## EGFP-Irgm2 versus GFP-only anti-GFP pull-downs from interferon gamma-primed, mock-infected mouse macrophages

Immortalized mouse bone marrow-derived macrophages expressing either GFP-tagged Irgm2 or GFP alone were primed with interferon gamma and mock-infected, and GFP-containing complexes were captured with an anti-GFP nanobody resin. Irgm2 belongs to the immunity-related GTPase family, which is induced by interferons and helps defend the cell against intracellular pathogens. Comparing the tagged-bait pull-down with the GFP-only pull-down separates proteins that bind Irgm2 from those that stick to GFP or the beads.

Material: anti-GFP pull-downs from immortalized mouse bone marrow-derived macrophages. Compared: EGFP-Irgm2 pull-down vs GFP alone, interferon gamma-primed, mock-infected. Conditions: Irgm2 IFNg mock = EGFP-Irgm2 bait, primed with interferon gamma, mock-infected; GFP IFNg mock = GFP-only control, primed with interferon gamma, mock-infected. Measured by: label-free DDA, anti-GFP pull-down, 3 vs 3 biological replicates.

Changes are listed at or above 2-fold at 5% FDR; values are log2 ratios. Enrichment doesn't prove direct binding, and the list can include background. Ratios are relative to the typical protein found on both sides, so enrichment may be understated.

Of 3424 proteins compared, 1 was enriched.

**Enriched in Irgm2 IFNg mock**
Gene	Name	Log2 fold change
Irgm2	Immunity-related GTPase family M protein 2	+7.3

Irgm2, the bait, is strongly enriched over the GFP-only control. No other protein passed the enrichment threshold under these conditions, so interactors may be few, weak, transient or below the sensitivity of the test.